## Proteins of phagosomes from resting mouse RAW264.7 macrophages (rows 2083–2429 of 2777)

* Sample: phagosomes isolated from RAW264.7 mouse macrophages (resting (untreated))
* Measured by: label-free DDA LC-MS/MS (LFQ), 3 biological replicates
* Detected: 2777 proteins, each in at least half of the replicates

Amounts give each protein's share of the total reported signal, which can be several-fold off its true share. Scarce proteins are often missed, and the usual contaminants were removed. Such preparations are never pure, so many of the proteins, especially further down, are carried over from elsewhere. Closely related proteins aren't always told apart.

Rank	Gene	Description	Share (ppm)	Detected in	Known location
2083	Epn1	Epsin-1	21	3/3	cytoplasm and cell membrane
2084	Aatf	Protein AATF	21	3/3	nucleus and nucleolus
2085	Set	Protein SET	21	3/3	cytoplasm and cytosol
2086	Arl3	ADP-ribosylation factor-like protein 3	21	3/3	Golgi and cytoplasm
2087	Gtf2e1	General transcription factor IIE subunit 1	21	3/3	nucleus
2088	Cdca3	Cell division cycle-associated protein 3	21	3/3	cytoplasm and cytosol
2089	Rrp9	U3 small nucleolar RNA-interacting protein 2	21	3/3	nucleus and nucleolus
2090	Zgpat	Zinc finger CCCH-type with G patch domain-containing protein	21	3/3	nucleus
2091	Ncoa5	Nuclear receptor coactivator 5	21	3/3	nucleus
2092	Nudt5	ADP-sugar pyrophosphatase	21	3/3	nucleus
2093	Ndufb3	NADH dehydrogenase [ubiquinone] 1 beta subcomplex subunit 3	21	3/3	mitochondrion
2094	Serpinb6	Serpin B6	21	3/3	cytoplasm
2095	Wdr43	WD repeat-containing protein 43	20	3/3	nucleus and nucleolus
2096	Gtf2i	General transcription factor II-I	20	3/3	cytoplasm and nucleus
2097	H1-0	Histone H1.0	20	3/3	nucleus and chromosome
2098	Glyr1	Cytokine-like nuclear factor N-PAC	20	3/3	nucleus and chromosome
2099	Opa1	Dynamin-like GTPase OPA1, mitochondrial	20	3/3	mitochondrion
2100	Kif1c/Kif1a	Kinesin-like protein KIF1C	20	3/3	cytoplasm and cytoskeleton
2101	Dnmt3a	DNA (cytosine-5)-methyltransferase 3A	20	2/3	nucleus and chromosome
2102	Pimreg	Protein PIMREG	20	3/3	nucleus and nucleolus
2103	Katna1	Katanin p60 ATPase-containing subunit A1	20	3/3	cytoplasm and midbody
2104	Ahcyl2	Putative adenosylhomocysteinase 3	20	3/3	cytoplasm and microsome
2105	Rai1	Retinoic acid-induced protein 1	20	3/3	cytoplasm and nucleus
2106	Srp68	Signal recognition particle subunit SRP68	20	3/3	cytoplasm and nucleus
2107	Acads	Short-chain specific acyl-CoA dehydrogenase, mitochondrial	20	3/3	mitochondrion
2108	Bzw2	eIF5-mimic protein 1	20	3/3	cytoplasm
2109	Osbpl9	Oxysterol-binding protein-related protein 9	20	3/3	late endosome membrane and Golgi
2110	Chordc1	Cysteine and histidine-rich domain-containing protein 1	20	3/3	
2111	Psmd7	26S proteasome non-ATPase regulatory subunit 7	20	3/3	
2112	Syngr2	Synaptogyrin-2	20	3/3	cytoplasmic vesicle membrane and cytoplasmic vesicle
2113	Mta2	Metastasis-associated protein MTA2	20	3/3	nucleus
2114	Fnbp1l	Formin-binding protein 1-like	20	3/3	cytoplasm and cytoskeleton
2115	Gak	Cyclin-G-associated kinase	20	3/3	cytoplasm and perinuclear region
2116	Tdrkh	Tudor and KH domain-containing protein	20	3/3	cytoplasm and mitochondrion
2117	Fam3c	Protein FAM3C	20	3/3	secreted and cytoplasmic vesicle
2118	Isg20	Interferon-stimulated gene 20 kDa protein	20	3/3	nucleus and nucleolus
2119	Parvb	Beta-parvin	20	3/3	cell junction and focal adhesion
2120	Zc3h18	Zinc finger CCCH domain-containing protein 18	20	3/3	nucleus
2121	Plekhn1	Probable pleckstrin homology domain-containing family N member 1	20	3/3	cell membrane and mitochondrion
2122	Mgmt	Methylated-DNA--protein-cysteine methyltransferase	20	3/3	nucleus
2123	Tceanc2	Transcription elongation factor A N-terminal and central domain-containing protein 2	20	3/3	nucleus
2124	Pisd	Phosphatidylserine decarboxylase proenzyme, mitochondrial	20	3/3	mitochondrion and cytoplasm
2125	Mrpl53	Large ribosomal subunit protein mL53	20	3/3	mitochondrion
2126	Mff	Mitochondrial fission factor	20	3/3	mitochondrion and peroxisome
2127	Nme1	Nucleoside diphosphate kinase A	20	3/3	cytoplasm and nucleus
2128	Luc7l	Putative RNA-binding protein Luc7-like 1	20	3/3	
2129	Myo7a	Unconventional myosin-VIIa	19	3/3	cytoplasm and cell cortex
2130	Vps4a	Vacuolar protein sorting-associated protein 4A	19	3/3	late endosome membrane and midbody
2131	Sirt5	NAD-dependent protein deacylase sirtuin-5, mitochondrial	19	3/3	mitochondrion and cytoplasm
2132	Ogn	Mimecan	19	3/3	secreted and extracellular space
2133	Pdxdc1	Pyridoxal-dependent decarboxylase domain-containing protein 1	19	3/3	
2134	Adnp	Activity-dependent neuroprotector homeobox protein	19	3/3	nucleus and chromosome
2135	Pttg1	Securin	19	3/3	cytoplasm and nucleus
2136	Mcfd2	Multiple coagulation factor deficiency protein 2 homolog	19	3/3	endoplasmic reticulum and Golgi
2137	Ddx18	ATP-dependent RNA helicase DDX18	19	2/3	nucleus and nucleolus
2138	Umps	Uridine 5'-monophosphate synthase	19	2/3	
2139	Usp8	Ubiquitin carboxyl-terminal hydrolase 8	19	3/3	cytoplasm and nucleus
2140	Mia2	Melanoma inhibitory activity protein 2	19	3/3	endoplasmic reticulum
2141	Becn1	Beclin-1	19	3/3	cytoplasm and Golgi
2142	Mtrex	Exosome RNA helicase MTR4	19	3/3	nucleus and nucleoplasm
2143	Derl1	Derlin-1	19	3/3	endoplasmic reticulum
2144	Uchl5	Ubiquitin carboxyl-terminal hydrolase isozyme L5	19	3/3	cytoplasm and nucleus
2145	Hnrnpdl	Heterogeneous nuclear ribonucleoprotein D-like	19	3/3	nucleus and cytoplasm
2146	Rtf2	Replication termination factor 2	19	3/3	chromosome
2147	Cuedc2	CUE domain-containing protein 2	19	3/3	cytoplasm and nucleus
2148	Cnot1	CCR4-NOT transcription complex subunit 1	19	3/3	cytoplasm and p-body
2149	9430038I01Rik	Uncharacterized protein C10orf143 homolog	19	3/3	
2150	Sema4d	Semaphorin-4D	19	3/3	cell membrane
2151	Vcl	Vinculin	19	3/3	cell membrane and cell junction
2152	Acin1	Apoptotic chromatin condensation inducer in the nucleus	19	3/3	nucleus and nucleoplasm
2153	Cul5	Cullin-5	19	3/3	nucleus
2154	Hip1	Huntingtin-interacting protein 1	19	3/3	cytoplasm and nucleus
2155	Tnrc6b	Trinucleotide repeat-containing gene 6B protein	19	3/3	cytoplasm and p-body
2156	Trem2	Triggering receptor expressed on myeloid cells 2	18	3/3	cell membrane and secreted
2157	Rhbdf2	Inactive rhomboid protein 2	18	3/3	endoplasmic reticulum
2158	Cmtr1	Cap-specific mRNA (nucleoside-2'-O-)-methyltransferase 1	18	3/3	nucleus
2159	Taldo1	Transaldolase	18	3/3	nucleus and cytoplasm
2160	Ccdc50	Coiled-coil domain-containing protein 50	18	2/3	cytoplasm
2161	Cpsf1	Cleavage and polyadenylation specificity factor subunit 1	18	3/3	nucleus and nucleoplasm
2162	Rel	Proto-oncogene c-Rel	18	3/3	nucleus
2163	Cyct	Cytochrome c, testis-specific	18	3/3	mitochondrion
2164	Acadm	Medium-chain specific acyl-CoA dehydrogenase, mitochondrial	18	3/3	mitochondrion
2165	Gosr1	Golgi SNAP receptor complex member 1	18	3/3	Golgi
2166	Dimt1	Dimethyladenosine transferase	18	3/3	nucleus and nucleoplasm
2167	Pds5b	Sister chromatid cohesion protein PDS5 homolog B	18	3/3	nucleus
2168	Rgn	Regucalcin	18	3/3	cytoplasm
2169	Dda1	DET1- and DDB1-associated protein 1	18	3/3	
2170	Magt1	Dolichyl-diphosphooligosaccharide--protein glycosyltransferase subunit MAGT1	18	3/3	cell membrane and endoplasmic reticulum
2171	Impdh2	Inosine-5'-monophosphate dehydrogenase 2	18	3/3	cytoplasm and nucleus
2172	Ak4	Adenylate kinase 4, mitochondrial	18	3/3	mitochondrion
2173	Cldn11	Claudin-11	18	3/3	cell junction and tight junction
2174	Hnrnpul2	Heterogeneous nuclear ribonucleoprotein U-like protein 2	18	3/3	nucleus
2175	Pip5k1c	Phosphatidylinositol 4-phosphate 5-kinase type-1 gamma	18	3/3	cell membrane and endomembrane system
2176	Rrm1	Ribonucleoside-diphosphate reductase large subunit	18	3/3	cytoplasm
2177	Plod1	Procollagen-lysine,2-oxoglutarate 5-dioxygenase 1	18	3/3	rough endoplasmic reticulum membrane
2178	Thyn1	Thymocyte nuclear protein 1	18	3/3	nucleus
2179	Dcp1a	mRNA-decapping enzyme 1A	18	3/3	cytoplasm and p-body
2180	Mak16	Protein MAK16 homolog	18	3/3	nucleus and nucleolus
2181	Rubcn	Run domain Beclin-1-interacting and cysteine-rich domain-containing protein	18	3/3	late endosome and lysosome
2182	Pak4	Serine/threonine-protein kinase PAK 4	18	3/3	cytoplasm
2183	Txndc5	Thioredoxin domain-containing protein 5	18	3/3	endoplasmic reticulum
2184	Pgs1	CDP-diacylglycerol--glycerol-3-phosphate 3-phosphatidyltransferase, mitochondrial	18	3/3	mitochondrion
2185	Sptlc1	Serine palmitoyltransferase 1	18	3/3	endoplasmic reticulum
2186	Psmc3	26S proteasome regulatory subunit 6A	18	3/3	cytoplasm and nucleus
2187	Nmt1	Glycylpeptide N-tetradecanoyltransferase 1	18	3/3	cytoplasm and cytosol
2188	Dennd11	DENN domain-containing protein 11	18	3/3	
2189	Dock7	Dedicator of cytokinesis protein 7	17	3/3	cell projection and axon
2190	Thoc2	THO complex subunit 2	17	3/3	nucleus and cytoplasm
2191	Adgre1	Adhesion G protein-coupled receptor E1	17	3/3	cell membrane
2192	Zfyve16	Zinc finger FYVE domain-containing protein 16	17	3/3	cytoplasm and early endosome membrane
2193	Lrch4	Leucine-rich repeat and calponin homology domain-containing protein 4	17	3/3	cell membrane
2194	Heatr5b	HEAT repeat-containing protein 5B	17	3/3	cytoplasm and perinuclear region
2195	Ass1	Argininosuccinate synthase	17	3/3	cytoplasm and cytosol
2196	Nfatc1	Nuclear factor of activated T-cells, cytoplasmic 1	17	3/3	cytoplasm and nucleus
2197	Zdhhc5	Palmitoyltransferase ZDHHC5	17	3/3	cell membrane
2198	Slc25a22/Slc25a18	Mitochondrial glutamate carrier 1	17	3/3	mitochondrion
2199	Prps2	Ribose-phosphate pyrophosphokinase 2	17	3/3	
2200	Clpx	ATP-dependent clpX-like chaperone, mitochondrial	17	3/3	mitochondrion
2201	Tma7	Translation machinery-associated protein 7	17	3/3	
2202	Ppih	Peptidyl-prolyl cis-trans isomerase H	17	3/3	nucleus and cytoplasm
2203	Rps6ka1	Ribosomal protein S6 kinase alpha-1	17	2/3	nucleus and cytoplasm
2204	Tdrd7	Tudor domain-containing protein 7	17	3/3	cytoplasm
2205	Mrps34	Small ribosomal subunit protein mS34	17	3/3	mitochondrion
2206	Gcn1	Stalled ribosome sensor GCN1	17	3/3	cytoplasm
2207	Tmem33	Transmembrane protein 33	17	3/3	endoplasmic reticulum and melanosome
2208	Irak2	Interleukin-1 receptor-associated kinase-like 2	17	3/3	
2209	Hsph1	Heat shock protein 105 kDa	17	3/3	cytoplasm and nucleus
2210	Fnbp1	Formin-binding protein 1	17	3/3	cytoplasm and cytoskeleton
2211	Chchd6	MICOS complex subunit Mic25	17	3/3	mitochondrion
2212	Mrpl39	Large ribosomal subunit protein mL39	17	3/3	mitochondrion
2213	Adrm1	Proteasomal ubiquitin receptor ADRM1	17	3/3	cytoplasm and nucleus
2214	Prdx3	Thioredoxin-dependent peroxide reductase, mitochondrial	17	3/3	mitochondrion and cytoplasm
2215	Commd10	COMM domain-containing protein 10	17	3/3	cytoplasm and nucleus
2216	Nme7	Nucleoside diphosphate kinase homolog 7	17	3/3	cytoplasm and cytoskeleton
2217	Rmdn3	Regulator of microtubule dynamics protein 3	17	3/3	mitochondrion and cytoplasm
2218	Aurkb	Aurora kinase B	17	2/3	nucleus and chromosome
2219	Cenpe	Centromere-associated protein E	17	2/3	cytoplasm and cytoskeleton
2220	Ints12	Integrator complex subunit 12	17	3/3	nucleus
2221	Ap3s1	AP-3 complex subunit sigma-1	17	3/3	Golgi and cytoplasmic vesicle membrane
2222	Rps8	Small ribosomal subunit protein eS8	17	3/3	cytoplasm and membrane
2223	Arrb2	Beta-arrestin-2	16	3/3	cytoplasm and nucleus
2224	Ythdf2	YTH domain-containing family protein 2	16	2/3	cytoplasm and cytosol
2225	Ndufb7	NADH dehydrogenase [ubiquinone] 1 beta subcomplex subunit 7	16	2/3	mitochondrion
2226	Twf1	Twinfilin-1	16	3/3	cytoplasm and cytoskeleton
2227	Atxn2	Ataxin-2	16	3/3	cytoplasm
2228	Ezr	Ezrin	16	3/3	apical cell membrane and cell projection
2229	Tbl3	Transducin beta-like protein 3	16	3/3	nucleus and nucleolus
2230	Ubl5	Ubiquitin-like protein 5	16	3/3	cytoplasm and nucleus
2231	Lgals1	Galectin-1	16	2/3	secreted and extracellular space
2232	Eif1a/Eif1ax	Eukaryotic translation initiation factor 1A	16	3/3	cytoplasm
2233	Serpine1	Plasminogen activator inhibitor 1	16	2/3	secreted
2234	Cdk5rap3	CDK5 regulatory subunit-associated protein 3	16	3/3	endoplasmic reticulum and cytoplasm
2235	Tlr3	Toll-like receptor 3	16	3/3	endoplasmic reticulum and endosome membrane
2236	Bag6	Large proline-rich protein BAG6	16	3/3	cytoplasm and cytosol
2237	Ccny	Cyclin-Y	16	3/3	cell membrane
2238	Nelfa	Negative elongation factor A	16	3/3	nucleus
2239	R3hcc1l	Coiled-coil domain-containing protein R3HCC1L	16	3/3	
2240	Rere	Arginine-glutamic acid dipeptide repeats protein	16	2/3	nucleus and pml body
2241	Hells	Lymphocyte-specific helicase	16	3/3	nucleus
2242	Stambp	STAM-binding protein	16	3/3	nucleus and membrane
2243	Slc25a4	ADP/ATP translocase 1	16	3/3	mitochondrion and membrane
2244	Tap1	Antigen peptide transporter 1	16	3/3	endoplasmic reticulum
2245	Rad51ap1	RAD51-associated protein 1	16	3/3	chromosome and nucleus
2246	Snrpa1	U2 small nuclear ribonucleoprotein A'	16	2/3	nucleus
2247	Hprt1	Hypoxanthine-guanine phosphoribosyltransferase	16	3/3	cytoplasm
2248	Stam	Signal transducing adapter molecule 1	16	2/3	cytoplasm and early endosome membrane
2249	Katnb1	Katanin p80 WD40 repeat-containing subunit B1	16	3/3	cytoplasm and cytoskeleton
2250	Lsp1	Lymphocyte-specific protein 1	16	3/3	cell membrane
2251	Rbm33	RNA-binding protein 33	16	3/3	nucleus and cytoplasm
2252	Rbsn	Rabenosyn-5	16	3/3	cell membrane and early endosome membrane
2253	Ccnb1	G2/mitotic-specific cyclin-B1	16	3/3	cytoplasm and nucleus
2254	Tfam	Transcription factor A, mitochondrial	16	3/3	mitochondrion and nucleus
2255	Kif11	Kinesin-like protein KIF11	16	2/3	cytoplasm and cytoskeleton
2256	Ylpm1	YLP motif-containing protein 1	16	3/3	nucleus
2257	Ppil3	Peptidyl-prolyl cis-trans isomerase-like 3	16	3/3	
2258	Srsf9	Serine/arginine-rich splicing factor 9	16	3/3	nucleus
2259	Smpd4	Sphingomyelin phosphodiesterase 4	16	3/3	endoplasmic reticulum and Golgi
2260	Add3	Gamma-adducin	16	3/3	cytoplasm and cytoskeleton
2261	Pip4k2a	Phosphatidylinositol 5-phosphate 4-kinase type-2 alpha	16	3/3	cell membrane and nucleus
2262	Slc25a24	Mitochondrial adenyl nucleotide antiporter SLC25A24	16	2/3	mitochondrion
2263	Radx	RPA-related protein RADX	16	3/3	chromosome
2264	Cul4b	Cullin-4B	15	3/3	cytoplasm and nucleus
2265	Capn5	Calpain-5	15	3/3	
2266	Dennd2a	DENN domain-containing protein 2A	15	3/3	cytoplasm and cytoskeleton
2267	Numbl	Numb-like protein	15	3/3	cytoplasm
2268	Eif5b	Eukaryotic translation initiation factor 5B	15	2/3	cytoplasm
2269	Ddx56	Probable ATP-dependent RNA helicase DDX56	15	3/3	nucleus and nucleolus
2270	Psme2	Proteasome activator complex subunit 2	15	2/3	
2271	Lonp1	Lon protease homolog, mitochondrial	15	2/3	mitochondrion
2272	Nup107	Nuclear pore complex protein Nup107	15	3/3	nucleus and nuclear pore complex
2273	Utp4	U3 small nucleolar RNA-associated protein 4 homolog	15	3/3	nucleus and nucleolus
2274	Chchd4	Mitochondrial intermembrane space import and assembly protein 40	15	3/3	mitochondrion
2275	Pdhx	Pyruvate dehydrogenase protein X component, mitochondrial	15	3/3	mitochondrion
2276	Ndufs5	NADH dehydrogenase [ubiquinone] iron-sulfur protein 5	15	3/3	mitochondrion
2277	Map1lc3b/Map1lc3a	Microtubule-associated protein 1 light chain 3 beta	15	3/3	cytoplasmic vesicle and autophagosome membrane
2278	Kifc3	Kinesin-like protein KIFC3	15	3/3	cytoplasm and cytoskeleton
2279	Daam1	Disheveled-associated activator of morphogenesis 1	15	3/3	cytoplasm and cytoskeleton
2280	Pbrm1	Protein polybromo-1	15	3/3	nucleus
2281	Wdr75	WD repeat-containing protein 75	15	2/3	nucleus and nucleolus
2282	Nampt	Nicotinamide phosphoribosyltransferase	15	2/3	nucleus and cytoplasm
2283	Cnpy2	Protein canopy homolog 2	15	3/3	endoplasmic reticulum
2284	Ifi30	Gamma-interferon-inducible lysosomal thiol reductase	15	3/3	secreted and lysosome
2285	Bcar3	Breast cancer anti-estrogen resistance protein 3 homolog	15	3/3	cytoplasm and cell junction
2286	Ubqln1/Ubqln4	Ubiquilin-1	15	3/3	nucleus and cytoplasm
2287	Vps37c	Vacuolar protein sorting-associated protein 37C	15	3/3	late endosome membrane
2288	Nup54	Nuclear pore complex protein Nup54	15	3/3	nucleus and nuclear pore complex
2289	Stx6	Syntaxin-6	15	2/3	Golgi and recycling endosome membrane
2290	Elp1	Elongator complex protein 1	15	3/3	cytoplasm and nucleus
2291	Thbs4	Thrombospondin-4	15	3/3	endoplasmic reticulum and sarcoplasmic reticulum
2292	Rnf149	E3 ubiquitin-protein ligase RNF149	15	3/3	membrane
2293	Copg2	Coatomer subunit gamma-2	15	3/3	cytoplasm and cytosol
2294	Iws1	Protein IWS1 homolog	15	3/3	nucleus
2295	Pik3c3	Phosphatidylinositol 3-kinase catalytic subunit type 3	15	3/3	midbody and late endosome
2296	Copz1	Coatomer subunit zeta-1	15	3/3	cytoplasm and Golgi
2297	Nfkb1	Nuclear factor NF-kappa-B p105 subunit	15	3/3	cytoplasm and nucleus
2298	Psma4	Proteasome subunit alpha type-4	15	2/3	cytoplasm and nucleus
2299	Mrps26	Small ribosomal subunit protein mS26	15	3/3	mitochondrion
2300	Mylk	Myosin light chain kinase, smooth muscle	15	3/3	cytoplasm and cell projection
2301	Pam16	Mitochondrial import inner membrane translocase subunit TIM16	15	2/3	mitochondrion
2302	Syne1	Nesprin-1	15	3/3	nucleus and cytoplasm
2303	Bloc1s1	Biogenesis of lysosome-related organelles complex 1 subunit 1	15	3/3	mitochondrion and cytoplasm
2304	Nudc	Nuclear migration protein nudC	15	3/3	cytoplasm and cytoskeleton
2305	Cbx5	Chromobox protein homolog 5	15	3/3	nucleus and chromosome
2306	Rdx	Radixin	15	2/3	cell membrane and cytoplasm
2307	Nup50	Nuclear pore complex protein Nup50	14	3/3	nucleus and nuclear pore complex
2308	Golga5	Golgin subfamily A member 5	14	2/3	Golgi
2309	Cdc27	Cell division cycle protein 27 homolog	14	3/3	nucleus and cytoplasm
2310	Lsm3	U6 snRNA-associated Sm-like protein LSm3	14	3/3	nucleus
2311	Ermp1	Endoplasmic reticulum metallopeptidase 1	14	3/3	endoplasmic reticulum
2312	Clip1	CAP-Gly domain-containing linker protein 1	14	3/3	cytoplasm and cytoskeleton
2313	Cherp	Calcium homeostasis endoplasmic reticulum protein	14	2/3	cytoplasm and perinuclear region
2314	Spag5	Sperm-associated antigen 5	14	3/3	cytoplasm and cytoskeleton
2315	Micos10	MICOS complex subunit Mic10	14	2/3	mitochondrion
2316	Cotl1	Coactosin-like protein	14	3/3	cytoplasm and cytoskeleton
2317	Sec11a	Signal peptidase complex catalytic subunit SEC11A	14	2/3	endoplasmic reticulum
2318	Nedd1	Protein NEDD1	14	3/3	cytoplasm and cytoskeleton
2319	Evl	Ena/VASP-like protein	14	3/3	cytoplasm and cytoskeleton
2320	Preb	Guanine nucleotide-exchange factor SEC12	14	3/3	endoplasmic reticulum and nucleus
2321	Lsm10	U7 snRNA-associated Sm-like protein LSm10	14	3/3	nucleus
2322	Golm1	Golgi membrane protein 1	14	3/3	Golgi
2323	Rps23	Small ribosomal subunit protein uS12	14	3/3	cytoplasm and cytosol
2324	Arf5	ADP-ribosylation factor 5	14	2/3	Golgi and cytoplasm
2325	Nubp2	Cytosolic Fe-S cluster assembly factor NUBP2	14	3/3	nucleus and cytoplasm
2326	Psmd3	26S proteasome non-ATPase regulatory subunit 3	14	3/3	
2327	Aup1	Lipid droplet-regulating VLDL assembly factor AUP1	14	3/3	endoplasmic reticulum and lipid droplet
2328	Chtop	Chromatin target of PRMT1 protein	14	3/3	nucleus and nucleolus
2329	Dag1	Dystroglycan 1	14	3/3	secreted and extracellular space
2330	Man2b2	Epididymis-specific alpha-mannosidase	14	2/3	secreted
2331	Myef2	Myelin expression factor 2	14	3/3	nucleus
2332	Gen1	Flap endonuclease GEN homolog 1	14	3/3	nucleus
2333	Dnaja3	DnaJ homolog subfamily A member 3, mitochondrial	14	3/3	mitochondrion and cytoplasm
2334	Ankrd55	Ankyrin repeat domain-containing protein 55	14	3/3	
2335	Snx11	Sorting nexin-11	14	3/3	cell membrane and endosome
2336	Cdk18	Cyclin-dependent kinase 18	14	3/3	
2337	Ptk2b	Protein-tyrosine kinase 2-beta	14	3/3	cytoplasm and perinuclear region
2338	Znrf1	E3 ubiquitin-protein ligase ZNRF1	14	3/3	endosome and lysosome
2339	Cdk2ap1/Cdk2ap2	Cyclin-dependent kinase 2-associated protein 1	14	2/3	nucleus and chromosome
2340	Edil3	EGF-like repeat and discoidin I-like domain-containing protein 3	14	3/3	secreted
2341	St8sia4	CMP-N-acetylneuraminate-poly-alpha-2,8-sialyltransferase	14	3/3	Golgi and secreted
2342	Maoa	Amine oxidase [flavin-containing] A	14	2/3	mitochondrion
2343	Mtor	Serine/threonine-protein kinase mTOR	14	3/3	lysosome and endoplasmic reticulum
2344	Tbk1	Serine/threonine-protein kinase TBK1	14	3/3	cytoplasm
2345	Fam83h	Protein FAM83H	14	3/3	cytoplasm and cytoskeleton
2346	Usp3	Ubiquitin carboxyl-terminal hydrolase 3	14	3/3	nucleus and cytoplasm
2347	Pck2	Phosphoenolpyruvate carboxykinase [GTP], mitochondrial	14	3/3	mitochondrion
2348	Dennd1a	DENN domain-containing protein 1A	14	2/3	cytoplasmic vesicle and clathrin-coated vesicle membrane
2349	Sgk3	Serine/threonine-protein kinase Sgk3	14	3/3	cytoplasmic vesicle and early endosome
2350	Dcp1b	mRNA-decapping enzyme 1B	14	3/3	cytoplasm and nucleus
2351	Hmgn1	Non-histone chromosomal protein HMG-14	14	2/3	nucleus and cytoplasm
2352	Dcakd	Dephospho-CoA kinase domain-containing protein	13	3/3	
2353	Ythdf1	YTH domain-containing family protein 1	13	2/3	cytoplasm and p-body
2354	Papss1	Bifunctional 3'-phosphoadenosine 5'-phosphosulfate synthase 1	13	3/3	
2355	Prmt1	Protein arginine N-methyltransferase 1	13	2/3	nucleus and nucleoplasm
2356	Ptbp3	Polypyrimidine tract-binding protein 3	13	2/3	
2357	Znf511	Zinc finger protein 511	13	3/3	nucleus
2358	Dctn1	Dynactin subunit 1	13	3/3	cytoplasm and cytoskeleton
2359	Mecr	Enoyl-[acyl-carrier-protein] reductase, mitochondrial	13	3/3	mitochondrion
2360	Rrm2	Ribonucleoside-diphosphate reductase subunit M2	13	3/3	cytoplasm and nucleus
2361	Ppm1h	Protein phosphatase 1H	13	3/3	nucleus and cytoplasm
2362	Ube2k	Ubiquitin-conjugating enzyme E2 K	13	3/3	cytoplasm
2363	Pold1	DNA polymerase delta catalytic subunit	13	3/3	nucleus
2364	Prkaa1	5'-AMP-activated protein kinase catalytic subunit alpha-1	13	3/3	cytoplasm and nucleus
2365	Tars1	Threonine--tRNA ligase 1, cytoplasmic	13	3/3	cytoplasm
2366	Ciao2b	Cytosolic iron-sulfur assembly component 2B	13	3/3	nucleus and cytoplasm
2367	Atp2c1	Calcium-transporting ATPase type 2C member 1	13	2/3	Golgi
2368	Psmc4	26S proteasome regulatory subunit 6B	13	2/3	cytoplasm and nucleus
2369	Eci1	Enoyl-CoA delta isomerase 1, mitochondrial	13	3/3	mitochondrion
2370	Mndal	Myeloid cell nuclear differentiation antigen-like protein	13	2/3	nucleus
2371	Oas2	2'-5'-oligoadenylate synthase 2	13	2/3	cytoplasm and perinuclear region
2372	Slu7	Pre-mRNA-splicing factor SLU7	13	3/3	nucleus and cytoplasm
2373	Emc10	ER membrane protein complex subunit 10	13	3/3	secreted and endoplasmic reticulum
2374	Clec10a	C-type lectin domain family 10 member A	13	3/3	membrane
2375	Capn7	Calpain-7	13	3/3	nucleus
2376	Fnip2	Folliculin-interacting protein 2	13	3/3	lysosome and cytoplasm
2377	Psen2	Presenilin-2	13	3/3	endoplasmic reticulum and Golgi
2378	Rassf4/Rassf2	Ras association domain-containing protein 4	13	3/3	
2379	Tmem184c	Transmembrane protein 184C	13	3/3	membrane
2380	Ints3	Integrator complex subunit 3	13	3/3	nucleus and cytoplasm
2381	Pum2	Pumilio homolog 2	13	3/3	cytoplasm and cytoplasmic granule
2382	Plekho1	Pleckstrin homology domain-containing family O member 1	13	3/3	cell membrane and nucleus
2383	Rbmx/Rbmxl1	RNA-binding motif protein, X chromosome	13	3/3	nucleus
2384	Map2k4	Dual specificity mitogen-activated protein kinase kinase 4	13	2/3	cytoplasm and nucleus
2385	Psme1	Proteasome activator complex subunit 1	13	2/3	
2386	Asns	Asparagine synthetase [glutamine-hydrolyzing]	13	3/3	
2387	Mrps30	Large ribosomal subunit protein mL65	13	3/3	mitochondrion
2388	Aph1a	Gamma-secretase subunit APH-1A	12	2/3	endoplasmic reticulum and Golgi
2389	Utp18	U3 small nucleolar RNA-associated protein 18 homolog	12	3/3	nucleus and nucleolus
2390	Pcid2	PCI domain-containing protein 2	12	3/3	cytoplasm and nucleus
2391	Dhodh	Dihydroorotate dehydrogenase (quinone), mitochondrial	12	2/3	mitochondrion
2392	Rnf40	E3 ubiquitin-protein ligase BRE1B	12	2/3	nucleus
2393	Tmod3	Tropomodulin-3	12	3/3	cytoplasm and cytoskeleton
2394	Timm29	Mitochondrial import inner membrane translocase subunit Tim29	12	2/3	mitochondrion
2395	Gart	Trifunctional purine biosynthetic protein adenosine-3	12	3/3	
2396	Nmd3	60S ribosomal export protein NMD3	12	3/3	cytoplasm and nucleus
2397	Hfe	Hereditary hemochromatosis protein homolog	12	3/3	cell membrane
2398	Clec4e	C-type lectin domain family 4 member E	12	3/3	cell membrane and cell projection
2399	Gaa	Lysosomal alpha-glucosidase	12	2/3	lysosome
2400	Pgm1	Phosphoglucomutase-1	12	2/3	cytoplasm
2401	Exosc6	Exosome complex component MTR3	12	2/3	cytoplasm and nucleus
2402	Cul3	Cullin-3	12	3/3	nucleus and Golgi
2403	Rpl14	Large ribosomal subunit protein eL14	12	3/3	cytoplasm
2404	Eps15	Epidermal growth factor receptor substrate 15	12	2/3	cytoplasm and cell membrane
2405	Aprt	Adenine phosphoribosyltransferase	12	3/3	cytoplasm
2406	Ptpro	Receptor-type tyrosine-protein phosphatase O	12	2/3	membrane
2407	Pltp	Phospholipid transfer protein	12	3/3	secreted and nucleus
2408	Strap	Serine-threonine kinase receptor-associated protein	12	3/3	cytoplasm and nucleus
2409	Gpaa1	GPI-anchor transamidase component GPAA1	12	3/3	endoplasmic reticulum
2410	Fxr2	RNA-binding protein FXR2	12	2/3	cytoplasm and cytoplasmic ribonucleoprotein granule
2411	Atox1	Copper transport protein ATOX1	12	3/3	
2412	Akr1a1	Aldo-keto reductase family 1 member A1	12	3/3	cytoplasm and cytosol
2413	Acadvl	Very long-chain specific acyl-CoA dehydrogenase, mitochondrial	12	3/3	mitochondrion
2414	Kars1	Lysine--tRNA ligase	12	3/3	cytoplasm and cytosol
2415	Rcn2	Reticulocalbin-2	12	3/3	endoplasmic reticulum
2416	Prep	Prolyl endopeptidase	12	2/3	cytoplasm
2417	Glipr1	Glioma pathogenesis-related protein 1	12	3/3	membrane
2418	Sun1	SUN domain-containing protein 1	12	3/3	nucleus and cytoplasmic vesicle
2419	Nub1	NEDD8 ultimate buster 1	12	2/3	nucleus
2420	Rnf130	E3 ubiquitin-protein ligase RNF130	12	3/3	membrane and cytoplasm
2421	Dlg1	Disks large homolog 1	12	3/3	cell membrane and basolateral cell membrane
2422	Clptm1l	Lipid scramblase CLPTM1L	12	3/3	endoplasmic reticulum
2423	Echs1	Enoyl-CoA hydratase, mitochondrial	12	3/3	mitochondrion
2424	Polr3b	DNA-directed RNA polymerase III subunit RPC2	12	3/3	nucleus and cytoplasm
2425	Vrk2	Serine/threonine-protein kinase VRK2	12	3/3	cytoplasm and endoplasmic reticulum
2426	Ube2d3/Ube2d2/Ube2d1	Ubiquitin-conjugating enzyme E2 D3	12	3/3	cell membrane and endosome membrane
2427	Znf638	Zinc finger protein 638	12	3/3	nucleus
2428	Timm10b	Mitochondrial import inner membrane translocase subunit Tim10 B	11	2/3	mitochondrion
2429	Sidt2	SID1 transmembrane family member 2	11	3/3	lysosome and cell membrane